**Staphylococcus aureus SAOUHSC_01430, Phosphotransferase system enzyme IIA, putative**

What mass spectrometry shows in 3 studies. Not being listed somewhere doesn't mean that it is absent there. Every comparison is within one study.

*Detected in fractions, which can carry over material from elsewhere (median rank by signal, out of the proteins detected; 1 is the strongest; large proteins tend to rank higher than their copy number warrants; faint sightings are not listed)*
• cultured cells, culture medium [rank 190 of 800 (1 study)]
• cultured cells, cell surface [rank 220 of 750 (1 study)]

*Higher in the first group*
• 3.13 µM I16 vs DMSO, exponential phase, in Staphylococcus aureus NCTC 8325 cultures in exponential growth phase: 2.2-fold (n=3)
• 3.13 µM I16 vs DMSO, stationary phase, in Staphylococcus aureus NCTC 8325 cultures in stationary growth phase: 1.6-fold (n=3)

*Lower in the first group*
• A549 cell infection environment vs TSB medium, in ciprofloxacin-resistant Staphylococcus aureus (strain NCTC 8325 background): 1.8-fold (n=3)
• A549 cell infection environment vs TSB medium, in ciprofloxacin-sensitive Staphylococcus aureus (strain NCTC 8325 background): 1.6-fold (n=3)